Title: Homo sapiens Atrial natriuretic peptide receptor 1 (NPR1) [P16066]

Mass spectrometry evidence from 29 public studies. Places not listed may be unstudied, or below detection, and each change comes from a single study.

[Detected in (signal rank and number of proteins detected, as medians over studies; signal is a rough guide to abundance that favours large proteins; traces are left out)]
- subcutaneous adipose tissue	rank 1100 of 3900 (1 study)
- cultured adipocytes	rank 2000 of 6000 (1 study)
- heart left ventricle	rank 1400 of 2500 (1 study)
- MO3.13 cells	rank 1300 of 2000 (1 study)
- OV81.2 cells	rank 2500 of 7200 (1 study)
- thoracic aorta	rank 2700 of 6800 (1 study)
- adipocytes	rank 2100 of 3700 (2 studies)
- proximal tubular epithelial cells	rank 2900 of 6400 (1 study)
- OV231 cells	rank 3100 of 7200 (1 study)
- pheochromocytoma cells	rank 2300 of 3600 (1 study)
- brown adipocytes	rank 2100 of 3100 (1 study)
- NB1 cells	rank 3600 of 8300 (2 studies, 1900 to 5400)
- OVCAR-3 cells	rank 3700 of 8700 (2 studies, 940 to 6500)
- liver sinusoidal endothelial cells	rank 3300 of 6800 (1 study)
- PEO1 cells	rank 3300 of 6300 (1 study)
- ovarian tumor	rank 4400 of 8900 (1 study)
- lentoid bodies	rank 5300 of 8700 (1 study)

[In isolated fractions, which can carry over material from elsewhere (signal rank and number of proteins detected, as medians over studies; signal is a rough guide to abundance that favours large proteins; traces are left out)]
- PANC-1 cells, cell surface	rank 130 of 1400 (1 study)
- REH cells, cell surface	rank 400 of 2300 (1 study)
- SK-N-AS cells, plasma membrane	rank 1200 of 4400 (1 study)

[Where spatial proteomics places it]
- endoplasmic reticulum	SGBS adipocytes

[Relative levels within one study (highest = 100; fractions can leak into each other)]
- thyroid cancer cells 100, central nervous system cancer cell lines 23, soft tissue cancer cell lines 19, prostate cancer cell lines 17, down to haematopoietic and lymphoid cancer cell lines 7
- REH cells cell surface 100, TOM-1 cells cell surface 15
- MHH-CALL-4 cells 100, REH cells 80, NALL-1 cells 44, MHH-CALL-2 cells 34, down to PEER cells 4

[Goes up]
- rosiglitazone vs solvent control — adipocytes differentiated in culture from stromal vascular fraction cells of human subcutaneous adipose tissue — 4.9-fold (n=7)
- day 1 vs day 0 of neuronal differentiation — H9 human embryonic stem cells differentiating into induced neurons by NGN2 induction — 1.4-fold (n=2)
- day 2 vs day 0 of neuronal differentiation — H9 human embryonic stem cells differentiating into induced neurons by NGN2 induction — 2.8-fold (n=2)
- day 4 vs day 0 of neuronal differentiation — H9 human embryonic stem cells differentiating into induced neurons by NGN2 induction — 3.2-fold (n=2)
- day 6 vs day 0 of neuronal differentiation — H9 human embryonic stem cells differentiating into induced neurons by NGN2 induction — 4-fold (n=2); this study has 3 more such comparisons
- day 18 vs day 14 of differentiation — iPSC-derived human kidney organoids, cellular fraction — quantified only in day 18 (n=3)
- laminar vs oscillatory shear stress — human umbilical vein endothelial cells (HUVEC) cultured under flow or static conditions — 2.9-fold (n=4)

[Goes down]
- adrenocortical tumour vs normal adrenal tissue — adrenal gland tissue from children — 1.8-fold (n=32)
- triple-negative breast tumor vs matched adjacent non-tumor tissue — surgically resected breast tissue from patients with triple-negative breast cancer — 4.4-fold (n=9)
- day 7 of neuronal induction vs undifferentiated iPSCs — human iPSC-derived cells carrying doxycycline-inducible NGN2, cultured feeder-free — quantified only in iPSC (n=3)
- day 14 of neuronal induction vs undifferentiated iPSCs — human iPSC-derived cells carrying doxycycline-inducible NGN2, cultured feeder-free — quantified only in iPSC (n=3)
- 10 µM TBBPA vs DMSO (8 days) — in vitro differentiated human SGBS adipocytes — 3.2-fold (n=4)
- 10 µM TCBPA vs DMSO (8 days) — in vitro differentiated human SGBS adipocytes — 2.3-fold (n=4)

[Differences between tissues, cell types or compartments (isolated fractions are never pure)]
- primary adipocytes vs stromal vascular fraction — Homo sapiens — 1.6-fold higher (n=7)